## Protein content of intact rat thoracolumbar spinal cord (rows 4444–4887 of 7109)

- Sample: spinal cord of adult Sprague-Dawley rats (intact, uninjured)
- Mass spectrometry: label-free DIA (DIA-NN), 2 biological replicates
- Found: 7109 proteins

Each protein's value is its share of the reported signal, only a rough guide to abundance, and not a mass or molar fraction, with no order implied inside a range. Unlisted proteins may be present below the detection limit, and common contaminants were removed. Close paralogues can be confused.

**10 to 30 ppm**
symbol	description
AABR07006081.1	Golgi apparatus membrane protein TVP23 homolog
AABR07016623.1	Large ribosomal subunit protein eL28
AABR07034641.1	Large ribosomal subunit protein eL21
Aamdc	Mth938 domain-containing protein
Aamp	Angio-associated migratory cell protein
Aars2	Alanine--tRNA ligase, mitochondrial
Abhd17a	Alpha/beta hydrolase domain-containing protein 17A
Acbd6	Acyl-CoA-binding domain-containing protein 6
Acox1	Peroxisomal acyl-coenzyme A oxidase 1
Acvr1	Activin receptor type-1
Adprm	Manganese-dependent ADP-ribose/CDP-alcohol diphosphatase
Afg1l	AFG1-like ATPase
Agap2	Arf-GAP with GTPase, ANK repeat and PH domain-containing protein 2
Agrn	Agrin
Ahsa2	Activator of HSP90 ATPase homolog 2
Aif1l	Allograft inflammatory factor 1-like
Ak5	Adenylate kinase isoenzyme 5
Akap5	A-kinase anchoring protein 5
Ambp	Protein AMBP
Amd1	S-adenosylmethionine decarboxylase proenzyme
Anapc2	Anaphase-promoting complex subunit 2
Ankrd40	Ankyrin repeat domain 40
Ankrd44	Ankyrin repeat domain 44
Anp32e	Acidic leucine-rich nuclear phosphoprotein 32 family member E
Aox3	aldehyde oxidase
Ap3m2	AP-3 complex subunit mu-2
Apoa2	Apolipoprotein A-II
Arih1	E3 ubiquitin-protein ligase ARIH1
Ark2n	Arkadia (RNF111) N-terminal like PKA signaling regulator 2N
Arl1	ADP-ribosylation factor-like protein 1
Arl6ip5	PRA1 family protein 3
Arsa	Arylsulfatase A
Atcay	Caytaxin
Atg13	Autophagy related 13
Atg4b	Cysteine protease ATG4B
Atl3	Atlastin-3
B3galt6	Hexosyltransferase
Bclaf1	BCL2-associated transcription factor 1
Bdh2	Dehydrogenase/reductase SDR family member 6
Bend6	BEN domain containing 6
Bltp1	Bridge-like lipid transfer protein family member 1
Bltp3b	Bridge-like lipid transfer protein family member 3B
Bpnt2	Golgi-resident adenosine 3',5'-bisphosphate 3'-phosphatase
Bzw1	eIF5-mimic protein 2
C1qc	Complement C1q subcomponent subunit C
C4	Complement C4
C4bpa	C4b-binding protein alpha chain
C5h1orf122	Similar to human chromosome 1 open reading frame 122
C8g	Complement component C8 gamma chain
C9	Complement component C9
C9orf72	Guanine nucleotide exchange factor C9orf72 homolog
Cacna2d3	Voltage-dependent calcium channel subunit alpha-2/delta-3
Cad	Multifunctional protein CAD
Calcb	Calcitonin gene-related peptide 2
Camkv	CaM kinase-like vesicle-associated protein
Casp3	Caspase-3
Cbarp	CACN subunit beta associated regulatory protein
Ccdc184	Coiled-coil domain-containing protein 184
Cd177	CD177 molecule
Cd2bp2	CD2 antigen cytoplasmic tail-binding protein 2
Cdc42ep1	Cdc42 effector protein 1
Cdh10	Cadherin-10
Cdk13	Cyclin-dependent kinase 13
Cfd	Complement factor D
Chad	Chondroadherin
Chmp5	Charged multivesicular body protein 5
Chn1	N-chimaerin
Cisd2	CDGSH iron-sulfur domain-containing protein 2
Clec10a	C-type lectin domain family 10 member A
Clec14a	C-type lectin domain family 14 member A
Clec3a	C-type lectin domain family 3, member A
Clec3b	C-type lectin domain family 3, member B
Clvs2	Clavesin-2
Cntn4	Contactin-4
Coasy	Bifunctional coenzyme A synthase
Cobll1	Cordon-bleu WH2 repeat protein-like 1
Cog5	Conserved oligomeric Golgi complex subunit 5
Col11a1	Collagen alpha-1(XI) chain
Commd7	COMM domain containing 7
Commd9	COMM domain containing 9
Cops7b	COP9 signalosome subunit 7B
Coro1c	Coronin
Cpne7	Copine-7
Crppa	D-ribitol-5-phosphate cytidylyltransferase
Csk	Tyrosine-protein kinase CSK
Ctdsp1	protein-serine/threonine phosphatase
Ctnnbl1	Beta-catenin-like protein 1
Ctr9	RNA polymerase-associated protein CTR9 homolog
D430041D05Rikl	RIKEN cDNA D430041D05 gene like
Daglb	Diacylglycerol lipase-beta
Dcn	Decorin
Dctn6	Dynactin subunit 6
Dcun1d3	DCN1-like protein 3
Ddhd1	DDHD domain containing 1
Ddx21	Nucleolar RNA helicase 2
Dennd1a	DENN domain containing 1A
Dgkh	Diacylglycerol kinase
Dhrsx	Polyprenol dehydrogenase
Dhx15	ATP-dependent RNA helicase DHX15
Dhx36	ATP-dependent DNA/RNA helicase DHX36
Dlgap5	DLG associated protein 5
Dnajc16	DnaJ homolog subfamily C member 16
Dnajc19	Mitochondrial import inner membrane translocase subunit TIM14
Dnajc30	DnaJ homolog subfamily C member 30, mitochondrial
Dph5	diphthine methyl ester synthase
Dpm1	Dolichol-phosphate mannosyltransferase subunit 1
Dpy19l1	Protein C-mannosyl-transferase DPY19L1
Dtd2	D-aminoacyl-tRNA deacylase 2
Dync1i2	Cytoplasmic dynein 1 intermediate chain 2
Ear1	Eosinophil-associated, ribonuclease A family, member 1
Edem3	alpha-1,2-Mannosidase
Eif2a	Eukaryotic translation initiation factor 2A
Eif2s3	Eukaryotic translation initiation factor 2 subunit 3, X-linked
Eif3k	Eukaryotic translation initiation factor 3 subunit K
Eif6	Eukaryotic translation initiation factor 6
Elavl2	ELAV-like protein
Elfn1	Extracellular leucine-rich repeat and fibronectin type III domain containing 1
Elmo1	Engulfment and cell motility 1
ENSRNOG00000064086	Ig-like domain-containing protein
ENSRNOG00000067007	Ubiquitin conjugating enzyme E2 V1 like 1
Exosc10	Exosome complex component 10
F8a1	40-kDa huntingtin-associated protein
Fa2h	Fatty acid 2-hydroxylase
Fabp4	Fatty acid-binding protein, adipocyte
Fam107b	Protein FAM107B
Fam117b	Family with sequence similarity 117, member B
Fam151b	Family with sequence similarity 151, member B
Fam171b	Family with sequence similarity 171, member B
Farsa	Phenylalanine--tRNA ligase alpha subunit
Fbxl17l1	F-box and leucine-rich repeat protein 17 like 1
Fbxl20	F-box/LRR-repeat protein 2
Fkbp10	peptidylprolyl isomerase
Flot1	Flotillin-1
Fmod	Fibromodulin
Fnbp1l	Formin-binding protein 1-like
Fntb	Protein farnesyltransferase subunit beta
Fstl1	Follistatin-related protein 1
G6pc1	Amine oxidase
Gabbr1	Gamma-aminobutyric acid type B receptor subunit 1
Galnt17	Polypeptide N-acetylgalactosaminyltransferase
Galnt2	Polypeptide N-acetylgalactosaminyltransferase
Gar1	H/ACA ribonucleoprotein complex subunit 1
Gatad2a	GATA zinc finger domain containing 2A
Gbp2	Guanylate-binding protein 2
Ghdc	GH3 domain containing
Ghitm	Growth hormone-inducible transmembrane protein
Gjc2	Gap junction gamma-2 protein
Glrx5	Glutaredoxin-related protein 5, mitochondrial
Gng7	Guanine nucleotide-binding protein G(I)/G(S)/G(O) subunit gamma-7
Gns	N-acetylglucosamine-6-sulfatase
Golga1	Golgin A1
Golga7	Golgin subfamily A member 7
Golph3	Golgi phosphoprotein 3
Gpr37l1	G-protein coupled receptor 37-like 1
Gpx3	Glutathione peroxidase 3
Gpx7	Glutathione peroxidase
Gramd1b	GRAM domain containing 1B
Gstm4	Glutathione S-transferase
Gtf2b	Transcription initiation factor IIB
Gtf2f1	General transcription factor IIF subunit 1
Gtpbp1	GTP-binding protein 1
Gtpbp3	5-taurinomethyluridine-[tRNA] synthase subunit GTPB3, mitochondrial
Hace1	E3 ubiquitin-protein ligase HACE1
Hdac4	Histone deacetylase
Hddc3	Guanosine-3',5'-bis(diphosphate) 3'-pyrophosphohydrolase MESH1
Herc4	Probable E3 ubiquitin-protein ligase HERC4
Hopx	Homeodomain-only protein
Hpf1	Histone PARylation factor 1
Hrg	Histidine-rich glycoprotein
Hsd17b12	Very-long-chain 3-oxoacyl-CoA reductase
Hspb6	Heat shock protein beta-6
Hycc2	Hyccin PI4KA lipid kinase complex subunit 2
Iba57	Iron-sulfur cluster assembly factor homolog
Ids	Iduronate 2-sulfatase
Ifit2	Interferon-induced protein with tetratricopeptide repeats 2
Ift70a2/Ift70b	Intraflagellar transport protein 70A2
Igf1r	Insulin-like growth factor 1 receptor
Ilkap	Integrin-linked kinase-associated serine/threonine phosphatase 2C
Impdh1	Inosine-5'-monophosphate dehydrogenase 1
Insr	Tyrosine-protein kinase receptor
Islr	Immunoglobulin superfamily containing leucine-rich repeat protein
Itga2b	Integrin alpha-IIb
Itga3	Integrin alpha-3
Itpr1	Inositol 1,4,5-trisphosphate-gated calcium channel ITPR1
Iws1	Protein IWS1 homolog
Kank2	KN motif and ankyrin repeat domain-containing protein 2
Kcna4	Potassium voltage-gated channel subfamily A member 4
Kcnip1	A-type potassium channel modulatory protein KCNIP1
Kdsr	3-ketodihydrosphingosine reductase
Klhl22	Kelch-like protein 22
Ldb3	LIM domain binding 3
Lgals3	Galectin-3
Lhpp	Phospholysine phosphohistidine inorganic pyrophosphate phosphatase
Lifr	Leukemia inhibitory factor receptor
Lims1	LIM and senescent cell antigen-like-containing domain protein
Lmcd1	LIM and cysteine-rich domains protein 1
Lrpap1	Alpha-2-macroglobulin receptor-associated protein
Lrrc8b	Leucine rich repeat containing 8 VRAC subunit B
Lrrc8c	Volume-regulated anion channel subunit LRRC8C
Lsm14b	LSM family member 14B
Lsm4	U6 snRNA-associated Sm-like protein LSm4
Maged2	Melanoma-associated antigen D1
Magt1	Dolichyl-diphosphooligosaccharide--protein glycosyltransferase subunit MAGT1
Map2k6	mitogen-activated protein kinase kinase
Map7	Microtubule-associated protein 7
Mavs	Mitochondrial antiviral-signaling protein
Mcmbp	Mini-chromosome maintenance complex-binding protein
Mettl13	eEF1A lysine and N-terminal methyltransferase
Mfap3l	Microfibrillar-associated protein 3-like
Mlip	Muscular LMNA-interacting protein
Mmp9	Matrix metalloproteinase-9
Mpzl1	Myelin protein zero-like protein 1
Mrpl9	Large ribosomal subunit protein bL9m
Mrps24	Mitochondrial ribosomal protein S24
Msi1	RNA-binding protein Musashi homolog 1
Mt-nd1	NADH-ubiquinone oxidoreductase chain 1
Mthfr	Methylenetetrahydrofolate reductase
Mtmr3	Phosphatidylinositol-3,5-bisphosphate 3-phosphatase MTMR3
Mtrex	Exosome RNA helicase MTR4
Mtss2	MTSS I-BAR domain containing 2
Mxra7	Matrix remodeling associated 7
Mxra8	Matrix remodeling-associated protein 8
Myo9b	Unconventional myosin-IXb
Naa20	N-alpha-acetyltransferase 20
Nagk	N-acetyl-D-glucosamine kinase
Napepld	N-acyl-phosphatidylethanolamine-hydrolyzing phospholipase D
Nasp	Nuclear autoantigenic sperm protein
Nat10	RNA cytidine acetyltransferase
Ndel1	Nuclear distribution protein nudE-like 1
Necap2	Adaptin ear-binding coat-associated protein 2
Nectin2	Nectin cell adhesion molecule 2
Nek1	non-specific serine/threonine protein kinase
Nfib	Nuclear factor 1
Nhlrc3	NHL repeat-containing protein 3
Nlgn1	Neuroligin-1
Nrbp2	Nuclear receptor-binding protein 2
Nrgn	Neurogranin
Nsg1	Neuronal vesicle trafficking-associated protein 1
Nudt15	Nucleotide triphosphate diphosphatase NUDT15
Nudt16l1	Tudor-interacting repair regulator protein
Nup155	Nuclear pore complex protein Nup155
Nup50	Nuclear pore complex protein Nup50
Nup85	Nuclear pore complex protein Nup85
Nxn	Nucleoredoxin
Ogfr	Opioid growth factor receptor
Os9	Endoplasmic reticulum lectin
Osbpl10	Oxysterol-binding protein
Osbpl8	Oxysterol-binding protein
Osbpl9	Oxysterol-binding protein
Pam	Peptidylglycine alpha-amidating monooxygenase
Parg	Poly(ADP-ribose) glycohydrolase
Parp9	Poly (ADP-ribose) polymerase family, member 9
Pcbp3	Poly(rC) binding protein 3
Pcdh9	Protocadherin 9
Pcid2	PCI domain-containing protein 2
Pcyt1b	Choline-phosphate cytidylyltransferase B
Pdcd2l	Programmed cell death 2-like
Pdgfra	Platelet-derived growth factor receptor alpha
Pdk1	[Pyruvate dehydrogenase (acetyl-transferring)] kinase isozyme 1, mitochondrial
Pdzd8	PDZ domain-containing protein 8
Pecr	Peroxisomal trans-2-enoyl-CoA reductase
Pex11b	Peroxisomal biogenesis factor 11 beta
Pex19	Peroxisomal biogenesis factor 19
Pfdn4	Prefoldin subunit 4
Pfdn6	Prefoldin subunit 6
Pik3c2a	Phosphatidylinositol 4-phosphate 3-kinase C2 domain-containing subunit alpha
Plcd4	1-phosphatidylinositol 4,5-bisphosphate phosphodiesterase delta-4
Pld2	Phospholipase
Pld3	5'-3' exonuclease PLD3
Plekhm2	Pleckstrin homology domain-containing family M member 2
Plppr4	Phospholipid phosphatase-related protein type 4
Plscr3	Phospholipid scramblase 3
Pof1b	POF1B, actin binding protein
Poldip2	Polymerase delta-interacting protein 2
Ppdpf	Pancreatic progenitor cell differentiation and proliferation factor
Ppfia4	PTPRF interacting protein alpha 4
Ppm1l	Protein phosphatase 1L
Ppp1r1c	Protein phosphatase 1, regulatory (inhibitor) subunit 1C
Ppp2r5a	Serine/threonine-protein phosphatase 2A 56 kDa regulatory subunit
Ppp2r5e	Serine/threonine-protein phosphatase 2A 56 kDa regulatory subunit
Prex2	Phosphatidylinositol 3,4,5-trisphosphate-dependent Rac exchanger 2 protein
Prkar1b	cAMP-dependent protein kinase type I-beta regulatory subunit
Prkd1	Serine/threonine-protein kinase D1
Prorsd1	PrdX deacylase domain-containing protein 1
Prpf38b	Pre-mRNA-splicing factor 38B
Prr36	Proline rich 36
Prss29	Serine protease 29
Psmd12	26S proteasome non-ATPase regulatory subunit 12
Psme4	Proteasome activator complex subunit 4
Psmg3	Proteasome assembly chaperone 3
Ptgfrn	Prostaglandin F2 receptor negative regulator
Ptgis	Prostacyclin synthase
Ptk2b	Protein-tyrosine kinase 2-beta
Ptpn5	Tyrosine-protein phosphatase non-receptor type 5
Qtrt2	Queuine tRNA-ribosyltransferase accessory subunit 2
R3hcc1	R3H domain and coiled-coil containing 1
Rab11fip2	Rab11 family-interacting protein 2
Rab13	Ras-related protein Rab-13
Rab22a	RAB22A, member RAS oncogene family
Rab23	Ras-related protein Rab-23
Rab2b	small monomeric GTPase
Rab4a	Ras-related protein Rab-4A
Rab8b	Ras-related protein Rab-8B
Rac2	small monomeric GTPase
Rad23a	UV excision repair protein RAD23
Rai14	Ankycorbin
Ralb	Ras-related protein Ral-B
Raly	RALY heterogeneous nuclear ribonucleoprotein
Rap2a	Ras-related protein Rap-2
Rasgrp2	RAS guanyl-releasing protein 2
Rbm3	RNA-binding protein 3
Rbmx	RNA-binding motif protein, X chromosome
Rcan2	Calcipressin-2
Rdh11	NADP-retinol dehydrogenase
Rdh14	Retinol dehydrogenase 14
Rdh7	Retinol dehydrogenase 7
Reep2	Receptor expression-enhancing protein
Rela	Transcription factor p65
Rem2	GTP-binding protein REM 2
Rgn	Regucalcin
Rgs17	Regulator of G-protein signaling 17
Rgs3	Regulator of G-protein signaling 3
Rig1	Antiviral innate immune response receptor RIG-I
Rnf181	E3 ubiquitin-protein ligase RNF181
Rnf34	E3 ubiquitin-protein ligase RNF34
Rnmt	mRNA cap guanine-N(7) methyltransferase
Rpl13a	Large ribosomal subunit protein uL13
Rpl24	Large ribosomal subunit protein eL24
Rpl34	Large ribosomal subunit protein eL34
Rpl36a	Large ribosomal subunit protein eL42
Rps16	Small ribosomal subunit protein uS9
Rps6kb1	Ribosomal protein S6 kinase beta-1
Rspry1	Ring finger and SPRY domain containing 1
Rtl1	Retrotransposon-like 1
Samd4b	Sterile alpha motif domain containing 4B
Sap130	Sin3A associated protein 130
Sars2	Serine--tRNA ligase, mitochondrial
Scg5	Neuroendocrine protein 7B2
Scly	Selenocysteine lyase
Sco1	Synthesis of cytochrome C oxidase 1
Sdc4	Syndecan-4
Sdr39u1	Short chain dehydrogenase/reductase family 39U, member 1
Sdsl	Serine dehydratase-like
Sema7a	Semaphorin-7A
Septin10	Septin-10
Serpina3n	Serine protease inhibitor A3N
Sf3a2	Splicing factor 3A subunit 2
Sh2d5	SH2 domain-containing protein 5
Sh3gl1	Endophilin-A2
Shank3	SH3 and multiple ankyrin repeat domains protein 3
Shc3	SHC-transforming protein 3
Sipa1l3	Signal-induced proliferation-associated 1 like 3
Slc12a9	Solute carrier family 12 member 9
Slc15a4	Solute carrier family 15 member 4
Slc22a5	Organic cation/carnitine transporter 2
Slc35g2	Solute carrier family 35 member G2
Slc39a6	Zinc transporter ZIP6
Slc41a3	Solute carrier family 41 member
Slc4a7	Sodium bicarbonate cotransporter 3
Slc5a3	Sodium/myo-inositol cotransporter
Slc7a14	Solute carrier family 7, member 14
Smarcb1	SWI/SNF-related matrix-associated actin-dependent regulator of chromatin subfamily B member 1
Smc4	Structural maintenance of chromosomes protein
Smpd4	Sphingomyelin phosphodiesterase 4
Snrpa	U1 small nuclear ribonucleoprotein A
Snx15	Sorting nexin-15
Snx16	Sorting nexin-16
Snx7	Sorting nexin 7
Spcs1	Signal peptidase complex subunit 1
Sphkap	A-kinase anchor protein SPHKAP
Spock1	Testican-1
Spp2	Secreted phosphoprotein 24
Srp72	Signal recognition particle subunit SRP72
St3gal6	Type 2 lactosamine alpha-2,3-sialyltransferase
Stau2	Double-stranded RNA-binding protein Staufen homolog 2
Stbd1	Starch-binding domain-containing protein 1
Stk4	Serine/threonine-protein kinase 4
Strn3	Striatin-3
Stt3a	Dolichyl-diphosphooligosaccharide--protein glycosyltransferase subunit STT3A
Stt3b	Dolichyl-diphosphooligosaccharide--protein glycosyltransferase subunit STT3B
Stx18	Syntaxin-18
Sumf2	Inactive C-alpha-formylglycine-generating enzyme 2
Suox	Sulfite oxidase, mitochondrial
Svil	Supervillin
Syt5	Synaptotagmin-5
Tacc2	Transforming, acidic coiled-coil containing protein 2
Taco1	Translational activator of cytochrome c oxidase 1
Tango2	Transport and golgi organization 2 homolog
Tap1	Antigen peptide transporter 1
Tbc1d1	TBC1 domain family member 1
Tbc1d22a	TBC1 domain family, member 22a
Tbc1d22b	TBC domain-containing protein
Tcn2	Transcobalamin-2
Tdrd7	Tudor domain-containing protein 7
Tgfbrap1	Transforming growth factor, beta receptor associated protein 1
Th	Tyrosine 3-monooxygenase
Thoc5	THO complex subunit 5 homolog
Tm9sf2	Transmembrane 9 superfamily member 2
Tm9sf3	Transmembrane 9 superfamily member
Tmem120a	Transmembrane protein 120A
Tmem186	Transmembrane protein 186
Tmem205	Transmembrane protein 205
Tmem237	Transmembrane protein 237
Tmem33	Transmembrane protein 33
Tmem43	Transmembrane protein 43
Tmtc3	Protein O-mannosyl-transferase TMTC3
Tnfaip8l2	Tumor necrosis factor alpha-induced protein 8-like protein 2
Tnxb	Tenascin XB
Tor1a	Torsin-1A
Trappc2l	Trafficking protein particle complex subunit 2-like protein
Trmt5	tRNA (guanine(37)-N1)-methyltransferase
Trnt1	CCA tRNA nucleotidyltransferase 1, mitochondrial
Tsc2	Tuberin
Ttc39c	Tetratricopeptide repeat domain 39C
Ttc7b	Tetratricopeptide repeat protein 7B
Twf2	Twinfilin actin-binding protein 2
Txnrd3	thioredoxin-disulfide reductase
Ube2g1	Ubiquitin-conjugating enzyme E2 G1
Ube3b	Ubiquitin-protein ligase E3B
Ube4b	Ubiquitin conjugation factor E4
Ublcp1	Ubiquitin-like domain-containing CTD phosphatase 1
Ubtf	Nucleolar transcription factor 1
Ufd1	Ubiquitin recognition factor in ER-associated degradation protein 1
Unc119b	Unc-119 lipid binding chaperone B
Vav3	Vav guanine nucleotide exchange factor 3
Vipas39	Spermatogenesis-defective protein 39 homolog
Vps39	VPS39 subunit of HOPS complex
Vwa5b2	von Willebrand factor A domain containing 5B2
Washc1	WASH complex subunit 1
Wdfy2	WD repeat and FYVE domain containing 2
Wdr54	WD repeat domain 54
Wdr70	WD repeat-containing protein 70
Wipf1	WAS/WASL-interacting protein family member 1
Wnk3	Serine/threonine-protein kinase WNK3
Wtap	Pre-mRNA-splicing regulator WTAP
Wwp2	E3 ubiquitin-protein ligase
Ydjc	Carbohydrate deacetylase
Yipf4	Protein YIPF4
Zc3hav1	Zinc finger CCCH-type antiviral protein 1
Zfp330	Zinc finger protein 330
Zfp598	RING-type E3 ubiquitin transferase
Zfyve21	Zinc finger FYVE domain-containing protein 21
Zpr1	Zinc finger protein ZPR1
Zranb2	Zinc finger Ran-binding domain-containing protein 2